**TMN2 Transmembrane 9 superfamily member 2 in Saccharomyces cerevisiae**

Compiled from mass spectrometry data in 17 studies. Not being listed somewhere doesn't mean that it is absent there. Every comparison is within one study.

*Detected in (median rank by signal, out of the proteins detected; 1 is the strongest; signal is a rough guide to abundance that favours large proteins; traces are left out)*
- cultured cells	rank 2300 of 4000 (12 studies, middle half 2000 to 2700)

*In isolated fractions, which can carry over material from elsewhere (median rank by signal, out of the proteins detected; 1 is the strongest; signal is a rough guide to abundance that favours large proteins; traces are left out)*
- cultured cells, ER membranes, Rtn1 immunoisolation	rank 460 of 2300 (1 study)
- cultured cells, ER membranes, Elo3 immunoisolation	rank 440 of 2100 (1 study)

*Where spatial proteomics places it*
- Golgi apparatus (UniProt gives vacuole)	yeast cells

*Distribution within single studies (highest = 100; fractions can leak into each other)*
- fractions of cultured cells: carbonate-washed membranes 100, ER membranes, Rtn1 immunoisolation 81, crude membranes 47, whole 15

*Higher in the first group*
- wild-type Saccharomyces cerevisiae cells grown in SCD medium | tunicamycin (4 h) vs untreated | 2.4x (n=4)
- wild-type Saccharomyces cerevisiae cells grown in SCD medium | tunicamycin (4 h) vs untreated, in rpn4 deletion cells | 1.7x (n=4)

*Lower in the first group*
- Saccharomyces cerevisiae cells | 2 h recovery vs YPE growth, wild type | 2x (n=3)
- Saccharomyces cerevisiae BY4741 yeast cells | spe1 deletion vs wild type, both under 6 h nitrogen starvation | 2.9x (n=4)
- Saccharomyces cerevisiae BY4741 rrp6 deletion cells vs Saccharomyces cerevisiae BY4741 wild-type cells | rrp6 deletion vs wild type, both naive | 1.7x (n=4)
- clarified lysate of Saccharomyces cerevisiae BY4742 cells from log-phase culture | desiccated and rehydrated soluble fraction vs total lysate | 2.2x (n=3)

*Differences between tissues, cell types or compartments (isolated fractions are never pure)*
- Saccharomyces cerevisiae cells expressing Elo3 bait grown in SCD complete medium | Elo3-isolated ER membranes vs whole cell lysate | 18x higher (n=3)
- Saccharomyces cerevisiae cells expressing Rtn1 bait grown in SCD complete medium | Rtn1-isolated ER membranes vs whole cell lysate | 17x higher (n=3)